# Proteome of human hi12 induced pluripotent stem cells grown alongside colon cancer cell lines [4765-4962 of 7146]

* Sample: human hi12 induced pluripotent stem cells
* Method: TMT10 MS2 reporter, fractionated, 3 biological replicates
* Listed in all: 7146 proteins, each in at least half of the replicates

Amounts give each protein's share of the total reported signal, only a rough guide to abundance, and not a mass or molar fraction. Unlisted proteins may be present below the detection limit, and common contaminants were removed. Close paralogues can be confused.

| Rank | Symbol | Accession | Name | Amount (ppm) |
| --- | --- | --- | --- | --- |
| 4765 | OSGEP | Q9NPF4 | tRNA N6-adenosine threonylcarbamoyltransferase | 39 |
| 4766 | SALL1 | Q9NSC2 | Sal-like protein 1 | 39 |
| 4767 | SSBP3 | Q9BWW4 | Single-stranded DNA-binding protein 3 | 39 |
| 4768 | RAP2C | Q9Y3L5 | Ras-related protein Rap-2c | 39 |
| 4769 | NDUFAF2 | Q8N183 | NADH dehydrogenase [ubiquinone] 1 alpha subcomplex assembly factor 2 | 39 |
| 4770 | ADA | P00813 | Adenosine deaminase | 39 |
| 4771 | PDZRN3 | Q9UPQ7 | E3 ubiquitin-protein ligase PDZRN3 | 39 |
| 4772 | RPL36AL | Q969Q0 | Ribosomal protein eL42-like | 39 |
| 4773 | STAM | Q92783 | Signal transducing adapter molecule 1 | 39 |
| 4774 | MPG | P29372 | DNA-3-methyladenine glycosylase | 39 |
| 4775 | PUS3 | Q9BZE2 | tRNA pseudouridine(38/39) synthase | 39 |
| 4776 | SENP1 | Q9P0U3 | Sentrin-specific protease 1 | 39 |
| 4777 | TUBA1C | Q9BQE3 | Tubulin alpha-1C chain | 39 |
| 4778 | COMMD7 | Q86VX2 | COMM domain-containing protein 7 | 38 |
| 4779 | RRAGC | Q9HB90 | Ras-related GTP-binding protein C | 38 |
| 4780 | NCOA3 | Q9Y6Q9 | Nuclear receptor coactivator 3 | 38 |
| 4781 | RTN1 | Q16799 | Reticulon-1 | 38 |
| 4782 | PRODH | O43272 | Proline dehydrogenase 1, mitochondrial | 38 |
| 4783 | RBBP8 | Q99708 | DNA endonuclease RBBP8 | 38 |
| 4784 | SYT6 | Q5T7P8 | Synaptotagmin-6 | 38 |
| 4785 | ARPC5L | Q9BPX5 | Actin-related protein 2/3 complex subunit 5-like protein | 38 |
| 4786 | AP3M1 | Q9Y2T2 | AP-3 complex subunit mu-1 | 38 |
| 4787 | CLIP2 | Q9UDT6 | CAP-Gly domain-containing linker protein 2 | 38 |
| 4788 | NDUFAF1 | Q9Y375 | Complex I intermediate-associated protein 30, mitochondrial | 38 |
| 4789 | SOX15 | O60248 | Transcription factor SOX-15 | 38 |
| 4790 | WWP1 | Q9H0M0 | NEDD4-like E3 ubiquitin-protein ligase WWP1 | 38 |
| 4791 | PAXX | Q9BUH6 | Protein PAXX | 38 |
| 4792 | DPYSL4 | O14531 | Dihydropyrimidinase-related protein 4 | 38 |
| 4793 | GPS2 | Q13227 | G protein pathway suppressor 2 | 38 |
| 4794 | SCRN2 | Q96FV2 | Secernin-2 | 38 |
| 4795 | COQ5 | Q5HYK3 | 2-methoxy-6-polyprenyl-1,4-benzoquinol methylase, mitochondrial | 38 |
| 4796 | PYCR3 | Q53H96 | Pyrroline-5-carboxylate reductase 3 | 38 |
| 4797 | PPP4R3B | Q5MIZ7 | Serine/threonine-protein phosphatase 4 regulatory subunit 3B | 38 |
| 4798 | TMEM131 | Q92545 | Transmembrane protein 131 | 38 |
| 4799 | INPP5A | Q14642 | Inositol polyphosphate-5-phosphatase A | 38 |
| 4800 | FN3KRP | Q9HA64 | Ketosamine-3-kinase | 38 |
| 4801 | GSTM2 | P28161 | Glutathione S-transferase Mu 2 | 38 |
| 4802 | AS3MT | Q9HBK9 | Arsenite methyltransferase | 38 |
| 4803 | EMC7 | Q9NPA0 | Endoplasmic reticulum membrane protein complex subunit 7 | 38 |
| 4804 | GOSR2 | O14653 | Golgi SNAP receptor complex member 2 | 38 |
| 4805 | MED18 | Q9BUE0 | Mediator of RNA polymerase II transcription subunit 18 | 38 |
| 4806 | NUP43 | Q8NFH3 | Nucleoporin Nup43 | 38 |
| 4807 | TEFM | Q96QE5 | Transcription elongation factor, mitochondrial | 38 |
| 4808 | MOB2 | Q70IA6 | MOB kinase activator 2 | 38 |
| 4809 | PDXK | O00764 | Pyridoxal kinase | 38 |
| 4810 | ACAD11 | Q709F0 | Acyl-CoA dehydrogenase family member 11 | 38 |
| 4811 | TCP11L1 | Q9NUJ3 | T-complex protein 11-like protein 1 | 38 |
| 4812 | CHDH | Q8NE62 | Choline dehydrogenase, mitochondrial | 38 |
| 4813 | TRAPPC10 | P48553 | Trafficking protein particle complex subunit 10 | 38 |
| 4814 | ZNF207 | O43670 | BUB3-interacting and GLEBS motif-containing protein ZNF207 | 38 |
| 4815 | ARPC1A | Q92747 | Actin-related protein 2/3 complex subunit 1A | 38 |
| 4816 | SDSL | Q96GA7 | Serine dehydratase-like | 38 |
| 4817 | EMC6 | Q9BV81 | ER membrane protein complex subunit 6 | 38 |
| 4818 | STK39 | Q9UEW8 | STE20/SPS1-related proline-alanine-rich protein kinase | 38 |
| 4819 | TSR2 | Q969E8 | Pre-rRNA-processing protein TSR2 homolog | 38 |
| 4820 | ZDHHC5 | Q9C0B5 | Palmitoyltransferase ZDHHC5 | 38 |
| 4821 | UBASH3B | Q8TF42 | Ubiquitin-associated and SH3 domain-containing protein B | 38 |
| 4822 | SHOC2 | Q9UQ13 | Leucine-rich repeat protein SHOC-2 | 37 |
| 4823 | DPY19L1 | A0A1B0GW05 | Dpy-19 like C-mannosyltransferase 1 | 37 |
| 4824 | ZFAND1 | Q8TCF1 | AN1-type zinc finger protein 1 | 37 |
| 4825 | NTAN1 | Q96AB6 | Protein N-terminal asparagine amidohydrolase | 37 |
| 4826 | BAP1 | Q92560 | Ubiquitin carboxyl-terminal hydrolase BAP1 | 37 |
| 4827 | PARD6B | Q9BYG5 | Partitioning defective 6 homolog beta | 37 |
| 4828 | AGMAT | Q9BSE5 | Guanidino acid hydrolase, mitochondrial | 37 |
| 4829 | NAB2 | Q15742 | NGFI-A-binding protein 2 | 37 |
| 4830 | KCTD5 | Q9NXV2 | BTB/POZ domain-containing protein KCTD5 | 37 |
| 4831 | MGAT5 | Q09328 | Alpha-1,6-mannosylglycoprotein 6-beta-N-acetylglucosaminyltransferase A | 37 |
| 4832 | ZNF830 | Q96NB3 | Zinc finger protein 830 | 37 |
| 4833 | NFE2L1 | Q14494 | Endoplasmic reticulum membrane sensor NFE2L1 | 37 |
| 4834 | ARL6IP6 | Q8N6S5 | ADP-ribosylation factor-like protein 6-interacting protein 6 | 37 |
| 4835 | PRDM14 | Q9GZV8 | PR domain zinc finger protein 14 | 37 |
| 4836 | VPS51 | Q9UID3 | Vacuolar protein sorting-associated protein 51 homolog | 37 |
| 4837 | EVI5 | O60447 | Ecotropic viral integration site 5 protein homolog | 37 |
| 4838 | ZNF100 | Q8IYN0 | Zinc finger protein 100 | 37 |
| 4839 | TMEM126A | Q9H061 | Transmembrane protein 126A | 37 |
| 4840 | FRMD4A | Q9P2Q2 | FERM domain-containing protein 4A | 37 |
| 4841 | CAB39L | Q9H9S4 | Calcium-binding protein 39-like | 37 |
| 4842 | RC3H1 | Q5TC82 | Roquin-1 | 37 |
| 4843 | MAU2 | Q9Y6X3 | MAU2 chromatid cohesion factor homolog | 37 |
| 4844 | TERF2IP | Q9NYB0 | Telomeric repeat-binding factor 2-interacting protein 1 | 37 |
| 4845 | AP2S1 | P53680 | AP-2 complex subunit sigma | 37 |
| 4846 | TNIP1 | Q15025 | TNFAIP3-interacting protein 1 | 37 |
| 4847 | SLC25A12 | O75746 | Electrogenic aspartate/glutamate antiporter SLC25A12, mitochondrial | 37 |
| 4848 | AMPH | P49418 | Amphiphysin | 37 |
| 4849 | NADK2 | Q4G0N4 | NAD kinase 2, mitochondrial | 37 |
| 4850 | ACTR8 | Q9H981 | Actin-related protein 8 | 37 |
| 4851 | MTMR12 | Q9C0I1 | Myotubularin-related protein 12 | 37 |
| 4852 | CRIPTO3/CRIPTO | P51864 | Protein CRIPTO3 | 37 |
| 4853 | CYBA | P13498 | Cytochrome b-245 light chain | 37 |
| 4854 | ARL6IP5 | O75915 | PRA1 family protein 3 | 37 |
| 4855 | CASP4 | P49662 | Caspase-4 | 37 |
| 4856 | ICE1 | Q9Y2F5 | Little elongation complex subunit 1 | 37 |
| 4857 | PTP4A2 | Q12974 | Protein tyrosine phosphatase type IVA 2 | 37 |
| 4858 | DHDDS | Q86SQ9 | Dehydrodolichyl diphosphate synthase complex subunit DHDDS | 37 |
| 4859 | CBFA2T2 | O43439 | Protein CBFA2T2 | 37 |
| 4860 | SIPA1L3 | O60292 | Signal-induced proliferation-associated 1-like protein 3 | 36 |
| 4861 | TSEN2 | Q8NCE0 | tRNA-splicing endonuclease subunit Sen2 | 36 |
| 4862 | CNOT8 | Q9UFF9 | CCR4-NOT transcription complex subunit 8 | 36 |
| 4863 | NT5DC3 | Q86UY8 | 5'-nucleotidase domain-containing protein 3 | 36 |
| 4864 | EMC4 | Q5J8M3 | ER membrane protein complex subunit 4 | 36 |
| 4865 | CLEC11A | Q9Y240 | C-type lectin domain family 11 member A | 36 |
| 4866 | ENTR1 | Q96C92 | Endosome-associated-trafficking regulator 1 | 36 |
| 4867 | TRMT11 | Q7Z4G4 | tRNA (guanine(10)-N(2))-methyltransferase TRMT11 | 36 |
| 4868 | SLC5A6 | Q9Y289 | Sodium-dependent multivitamin transporter | 36 |
| 4869 | TRAPPC6B | Q86SZ2 | Trafficking protein particle complex subunit 6B | 36 |
| 4870 | RPA3 | P35244 | Replication protein A 14 kDa subunit | 36 |
| 4871 | MRPS16 | Q9Y3D3 | Small ribosomal subunit protein bS16m | 36 |
| 4872 | PISD | Q9UG56 | Phosphatidylserine decarboxylase proenzyme, mitochondrial | 36 |
| 4873 | ANAPC16 | Q96DE5 | Anaphase-promoting complex subunit 16 | 36 |
| 4874 | PSMG4 | Q5JS54 | Proteasome assembly chaperone 4 | 36 |
| 4875 | PARVB | Q9HBI1 | Beta-parvin | 36 |
| 4876 | IFNGR1 | P15260 | Interferon gamma receptor 1 | 36 |
| 4877 | MARF1 | Q9Y4F3 | Meiosis regulator and mRNA stability factor 1 | 36 |
| 4878 | VANGL2 | Q9ULK5 | Vang-like protein 2 | 36 |
| 4879 | PGGT1B | P53609 | Geranylgeranyl transferase type-1 subunit beta | 36 |
| 4880 | NTPCR | Q9BSD7 | Cancer-related nucleoside-triphosphatase | 36 |
| 4881 | DTX3L | Q8TDB6 | E3 ubiquitin-protein ligase DTX3L | 36 |
| 4882 | ROR2 | Q01974 | Tyrosine-protein kinase transmembrane receptor ROR2 | 36 |
| 4883 | RAB11FIP4 | Q86YS3 | Rab11 family-interacting protein 4 | 36 |
| 4884 | ZZZ3 | Q8IYH5 | ZZ-type zinc finger-containing protein 3 | 36 |
| 4885 | SEMA4C | Q9C0C4 | Semaphorin-4C | 36 |
| 4886 | LRRC8A | Q8IWT6 | Volume-regulated anion channel subunit LRRC8A | 36 |
| 4887 | TNRC18 | O15417 | Trinucleotide repeat-containing gene 18 protein | 36 |
| 4888 | PRMT7 | Q9NVM4 | Protein arginine N-methyltransferase 7 | 36 |
| 4889 | IBA57 | Q5T440 | Iron-sulfur cluster assembly factor IBA57, mitochondrial | 36 |
| 4890 | ZNF146 | Q15072 | Zinc finger protein OZF | 36 |
| 4891 | CHST4 | Q8NCG5 | Carbohydrate sulfotransferase 4 | 36 |
| 4892 | STX17 | P56962 | Syntaxin-17 | 36 |
| 4893 | TRAPPC11 | Q7Z392 | Trafficking protein particle complex subunit 11 | 36 |
| 4894 | GOLT1B | Q9Y3E0 | Vesicle transport protein GOT1B | 36 |
| 4895 | MRPL18 | Q9H0U6 | Large ribosomal subunit protein uL18m | 36 |
| 4896 | TOR1B | O14657 | Torsin-1B | 36 |
| 4897 | SUV39H2 | Q9H5I1 | Histone-lysine N-methyltransferase SUV39H2 | 36 |
| 4898 | ALCAM | Q13740 | CD166 antigen | 36 |
| 4899 | MCRS1 | Q96EZ8 | Microspherule protein 1 | 36 |
| 4900 | COMMD5 | Q9GZQ3 | COMM domain-containing protein 5 | 36 |
| 4901 | BAZ2B | Q9UIF8 | Bromodomain adjacent to zinc finger domain protein 2B | 36 |
| 4902 | SHCBP1 | Q8NEM2 | SHC SH2 domain-binding protein 1 | 36 |
| 4903 | S100A13 | Q99584 | Protein S100-A13 | 36 |
| 4904 | PLEKHA1 | Q9HB21 | Pleckstrin homology domain-containing family A member 1 | 36 |
| 4905 | ERGIC1 | Q969X5 | Endoplasmic reticulum-Golgi intermediate compartment protein 1 | 36 |
| 4906 | UBR3 | Q6ZT12 | E3 ubiquitin-protein ligase UBR3 | 36 |
| 4907 | BLTP2 | Q14667 | Bridge-like lipid transfer protein family member 2 | 36 |
| 4908 | HEMK2 | Q9Y5N5 | Methyltransferase HEMK2 | 36 |
| 4909 | CCDC71L | Q8N9Z2 | Coiled-coil domain-containing protein 71L | 36 |
| 4910 | PPP2R2D | Q66LE6 | Serine/threonine-protein phosphatase 2A 55 kDa regulatory subunit B delta isoform | 36 |
| 4911 | ACOT1/ACOT2 | Q86TX2 | Acyl-coenzyme A thioesterase 1 | 36 |
| 4912 | MSL2 | Q9HCI7 | E3 ubiquitin-protein ligase MSL2 | 36 |
| 4913 | ANOS1 | P23352 | Anosmin-1 | 36 |
| 4914 | TM7SF2 | O76062 | Delta(14)-sterol reductase TM7SF2 | 36 |
| 4915 | TMSB15B/TMSB15A | P0CG35 | Thymosin beta-15B | 36 |
| 4916 | ZCCHC7 | Q8N3Z6 | Zinc finger CCHC domain-containing protein 7 | 36 |
| 4917 | YIPF4 | Q9BSR8 | Protein YIPF4 | 36 |
| 4918 | MVB12B | Q9H7P6 | Multivesicular body subunit 12B | 36 |
| 4919 | PCYOX1L | Q8NBM8 | Prenylcysteine oxidase 1-like | 36 |
| 4920 | P3H4 | Q92791 | Endoplasmic reticulum protein SC65 | 36 |
| 4921 | PIPSL | A2A3N6 | Putative PIP5K1A and PSMD4-like protein | 36 |
| 4922 | ZMYND11 | Q15326 | Zinc finger MYND domain-containing protein 11 | 35 |
| 4923 | GSTT2B/GSTT2 | P0CG30 | Glutathione S-transferase theta-2B | 35 |
| 4924 | RRAGA/RRAGB | Q7L523 | Ras-related GTP-binding protein A | 35 |
| 4925 | CBLL1 | Q75N03 | E3 ubiquitin-protein ligase Hakai | 35 |
| 4926 | RBPMS2 | Q6ZRY4 | RNA-binding protein with multiple splicing 2 | 35 |
| 4927 | MZT2B/MZT2A | Q6NZ67 | Mitotic-spindle organizing protein 2B | 35 |
| 4928 | YTHDF1 | Q9BYJ9 | YTH domain-containing family protein 1 | 35 |
| 4929 | EXOC6 | Q8TAG9 | Exocyst complex component 6 | 35 |
| 4930 | NADSYN1 | Q6IA69 | Glutamine-dependent NAD(+) synthetase | 35 |
| 4931 | ING4 | Q9UNL4 | Inhibitor of growth protein 4 | 35 |
| 4932 | TBC1D10B | Q4KMP7 | TBC1 domain family member 10B | 35 |
| 4933 | ZNF195 | O14628 | Zinc finger protein 195 | 35 |
| 4934 | PAN3 | Q58A45 | PAN2-PAN3 deadenylation complex subunit PAN3 | 35 |
| 4935 | NT5C3B | Q969T7 | 7-methylguanosine phosphate-specific 5'-nucleotidase | 35 |
| 4936 | SEMA4D | Q92854 | Semaphorin-4D | 35 |
| 4937 | UCK1 | Q9HA47 | Uridine-cytidine kinase 1 | 35 |
| 4938 | CDC42EP4 | Q9H3Q1 | Cdc42 effector protein 4 | 35 |
| 4939 | RAB23 | Q9ULC3 | Ras-related protein Rab-23 | 35 |
| 4940 | MRGBP | Q9NV56 | MRG/MORF4L-binding protein | 35 |
| 4941 | MEMO1 | Q9Y316 | Protein MEMO1 | 35 |
| 4942 | SDCBP | O00560 | Syntenin-1 | 35 |
| 4943 | VPS26B | Q4G0F5 | Vacuolar protein sorting-associated protein 26B | 35 |
| 4944 | ITGA2 | P17301 | Integrin alpha-2 | 35 |
| 4945 | BCS1L | Q9Y276 | Mitochondrial chaperone BCS1 | 35 |
| 4946 | ARHGAP29 | Q52LW3 | Rho GTPase-activating protein 29 | 35 |
| 4947 | MCUR1 | Q96AQ8 | Mitochondrial calcium uniporter regulator 1 | 35 |
| 4948 | PDE6D | O43924 | Retinal rod rhodopsin-sensitive cGMP 3',5'-cyclic phosphodiesterase subunit delta | 35 |
| 4949 | NME7 | Q9Y5B8 | Nucleoside diphosphate kinase homolog 7 | 35 |
| 4950 | RPIA | P49247 | Ribose-5-phosphate isomerase | 35 |
| 4951 | ALKBH8 | Q96BT7 | tRNA (carboxymethyluridine(34)-5-O)-methyltransferase ALKBH8 | 35 |
| 4952 | GTSE1 | Q9NYZ3 | G2 and S phase-expressed protein 1 | 35 |
| 4953 | BCAT2 | O15382 | Branched-chain-amino-acid aminotransferase, mitochondrial | 35 |
| 4954 | MRPL22 | Q9NWU5 | Large ribosomal subunit protein uL22m | 35 |
| 4955 | MEN1 | O00255 | Menin | 35 |
| 4956 | SAMD4B | Q5PRF9 | Protein Smaug homolog 2 | 35 |
| 4957 | TANGO6 | Q9C0B7 | Transport and Golgi organization protein 6 homolog | 35 |
| 4958 | GARRE1 | O15063 | Granule associated Rac and RHOG effector protein 1 | 35 |
| 4959 | MGST1 | P10620 | Microsomal glutathione S-transferase 1 | 35 |
| 4960 | DERPC | P0CG12 | Decreased expression in renal and prostate cancer protein | 35 |
| 4961 | RCOR1 | Q9UKL0 | REST corepressor 1 | 35 |
| 4962 | PASK | Q96RG2 | PAS domain-containing serine/threonine-protein kinase | 35 |